Homo sapiens Beta-2-microglobulin (B4E0X1)

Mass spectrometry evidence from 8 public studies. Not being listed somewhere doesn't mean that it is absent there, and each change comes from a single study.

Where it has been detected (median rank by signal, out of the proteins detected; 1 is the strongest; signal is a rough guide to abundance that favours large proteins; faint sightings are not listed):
coronary artery smooth muscle cells — no. 710 of 3600 (2 studies, 670 to 750)
craniopharyngioma — no. 1100 of 5300 (1 study)
blood platelets — no. 1100 of 4100 (1 study)
T2 cells — no. 1700 of 4700 (1 study)

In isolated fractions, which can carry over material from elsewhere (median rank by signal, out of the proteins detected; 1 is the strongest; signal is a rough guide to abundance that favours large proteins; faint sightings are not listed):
RPE-1 cells, culture medium — no. 33 of 410 (1 study)

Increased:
surface proteins of human monocyte-derived macrophages differentiated in culture from CD14+ blood monocytes | interferon gamma (M1 polarisation) vs M-CSF-only control | 2.6× (n=2)

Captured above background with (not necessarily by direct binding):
streptavidin pull-downs of cell-surface proximity-labelled human MEL562 melanoma cells | TLR7 probe vs IgG control | 29× (n=3)